## Glycolipid transfer protein domain-containing protein 2 (GLTPD2) in Homo sapiens

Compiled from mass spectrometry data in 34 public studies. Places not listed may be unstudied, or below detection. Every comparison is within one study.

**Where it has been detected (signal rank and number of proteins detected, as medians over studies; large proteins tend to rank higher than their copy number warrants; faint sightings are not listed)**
  Huh-7 Lunet cells; rank 1800 of 2700 (1 study)
  liver spheroids; rank 2800 of 5900 (1 study)
  hepatocytes; rank 2600 of 4800 (4 studies, 1100 to 2800)
  primary hepatocytes; rank 2900 of 5400 (2 studies, 2800 to 3000)
  induced hepatocytes; rank 3100 of 5900 (1 study)
  liver; rank 3100 of 5600 (5 studies, 920 to 4100)
  Huh7 cells; rank 3900 of 8200 (5 studies, 2500 to 4700)
  intestinal organoid monolayers (Homo sapiens with microbial community); rank 3500 of 6300 (1 study)
  HepG2 cells; rank 4100 of 8000 (10 studies, middle half 3800 to 4600)
  LS174T cells; rank 3700 of 6000 (1 study)
  Huh7 cells (Homo sapiens with SARS coronavirus); rank 4100 of 6500 (1 study)

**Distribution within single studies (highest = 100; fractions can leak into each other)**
  hepatocytes 100, Kupffer cells 2
  Huh7 cells 100, HuH-1 cells 88, Hep3B cells 88, PLC/PRF/5 cells 81, down to SNU-182 cells 7
  Huh7 cells 100, HuH-1 cells 88, Hep3B cells 87, PLC/PRF/5 cells 81, down to SNU-182 cells 7

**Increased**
  human Huh7 hepatoma cells | 10 mM FAC vs untreated | 1.6x (n=4)
  induced hepatocytes differentiated from human iPSCs in culture vs human induced pluripotent stem cells | induced hepatocytes vs iPSCs, both control | quantified only in iHep control (n=5)
  human Ff-I01 iPSCs differentiated into hepatocyte-like cells in 2D culture | day 11 of differentiation vs day 0 iPSCs | 1.6x (n=3)
  human Ff-I01 iPSCs differentiated into hepatocyte-like cells in 2D culture | day 13 of differentiation vs day 0 iPSCs | 6.1x (n=3)
  human Ff-I01 iPSCs differentiated into hepatocyte-like cells in 2D culture | day 17 of differentiation vs day 0 iPSCs | 30x (n=2)
  human Ff-I01 iPSCs differentiated into hepatocyte-like cells in 2D culture | day 21 of differentiation vs day 0 iPSCs | 58x (n=3)

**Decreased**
  extracellular vesicles isolated from human amniotic fluid | term vs second trimester gestation | quantified only in Second trimester (n=6)
  human Caco-2 cells | TNFa-mix vs untreated | 1.6x (n=6)
  human Huh7.5 hepatoma cells transduced with lentivirus | dengue virus 2 infection vs mock, in empty-vector control cells | 2.6x (n=5)
  formalin-fixed paraffin-embedded liver tissue from patients with hepatocellular carcinoma | lymphocyte-rich hepatocellular carcinoma vs adjacent normal tissue | 3.6x (n=13)
  primary human hepatocytes in culture | diclofenac (6 h) vs untreated | 1.9x (n=3)

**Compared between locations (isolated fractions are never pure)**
  Homo sapiens | hepatic stellate cells vs hepatocytes | quantified only in Hepatocytes (n=3)
  Homo sapiens | HepG2 cells vs PH5CH hepatocytes | quantified only in HepG2 (n=3)
  Homo sapiens | liver sinusoidal endothelial cells vs hepatocytes | quantified only in Hepatocytes (n=3)